== JEQ12_002086, Periostin in Ovis aries ==

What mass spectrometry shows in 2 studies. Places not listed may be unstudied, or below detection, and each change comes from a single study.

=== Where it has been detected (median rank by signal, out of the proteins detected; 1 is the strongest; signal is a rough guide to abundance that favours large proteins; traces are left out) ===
liver	rank 1000 of 4800 (1 study)

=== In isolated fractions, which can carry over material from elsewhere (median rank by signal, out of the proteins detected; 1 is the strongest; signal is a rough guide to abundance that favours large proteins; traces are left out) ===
amniotic epithelial cells, culture medium	rank 180 of 2400 (1 study)
amniotic epithelial cells, microvesicle-depleted culture medium	rank 210 of 2100 (1 study)